**Immunoglobulin mu Fc receptor (FCMR) in Homo sapiens [O60667]**

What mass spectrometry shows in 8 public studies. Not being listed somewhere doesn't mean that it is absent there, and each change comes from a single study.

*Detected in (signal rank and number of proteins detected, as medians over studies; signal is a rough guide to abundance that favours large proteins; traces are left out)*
  urine: #1200 of 2500 (2 studies, 820 to 1600)
  NT2-D1 cells: #2900 of 5000 (1 study)

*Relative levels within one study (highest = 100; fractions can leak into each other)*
  BV-173 cells cell surface 100, KOPN-8 cells cell surface 64, TOM-1 cells cell surface 63, EBV B lymphoblastoid cells cell surface 45, down to RS4;11 cells cell surface 8
  TMD5 cells 100, COG-LL-355h cells 86, CCRF-SB cells 73, Kasumi-10 cells 68, down to NALM-6 cells 9

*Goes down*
  primary B cells isolated from human peripheral blood and cultured; EBV infection (4 days) vs uninfected: 1.7-fold (n=3)
  primary B cells isolated from human peripheral blood and cultured; EBV infection (7 days) vs uninfected: 1.5-fold (n=3)
  primary B cells isolated from human peripheral blood and cultured; EBV infection (14 days) vs uninfected: 1.4-fold (n=3)

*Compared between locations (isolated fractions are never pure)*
  Homo sapiens CD4+ T cells; membrane/organelle fraction vs cytosol, resting cells: 3.2-fold higher (n=3)
  Homo sapiens cell surface; RS4;11 B-ALL cells vs EBV B lymphoblastoid cells: 5.4-fold lower (n=3)

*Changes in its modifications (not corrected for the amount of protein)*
  Y315 tyrosine phosphorylation (O60667): human DOHH2 B-cell lymphoma cells; CSK inhibitor (15 min) vs DMSO: 3.8-fold higher (n=3)
  Y315 tyrosine phosphorylation (O60667): human DOHH2 B-cell lymphoma cells; CSK inhibitor (120 min) vs DMSO: 1.6-fold higher (n=3)
  Y315 tyrosine phosphorylation (O60667): human TMD8 B-cell lymphoma cells expressing analog-sensitive CSK-T266G; 3-IB-PP1 (15 min) vs DMSO: 3.9-fold higher (n=2)
  Y315 tyrosine phosphorylation (O60667): human TMD8 B-cell lymphoma cells; CSK inhibitor (15 min) vs DMSO: 3.9-fold higher (n=3)
  Y315 tyrosine phosphorylation (O60667): human TMD8 B-cell lymphoma cells; CSK inhibitor (120 min) vs DMSO: 3.5-fold higher (n=3)